# try, Putative trypsinogen, Sus scrofa

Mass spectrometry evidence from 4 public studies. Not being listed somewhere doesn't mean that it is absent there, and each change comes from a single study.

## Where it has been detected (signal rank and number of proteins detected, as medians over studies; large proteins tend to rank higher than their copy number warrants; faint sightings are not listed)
  ileal contents; rank 7 of 270 (1 study)
  cecum; rank 2100 of 3500 (1 study)
  anterior pituitary cells; rank 3500 of 6400 (1 study)

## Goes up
  abdominal sepsis with early APRV vs sham laparotomy — blood plasma of female Yorkshire pigs depleted of abundant proteins, 36 h into the experiment — 3.8-fold (n=4)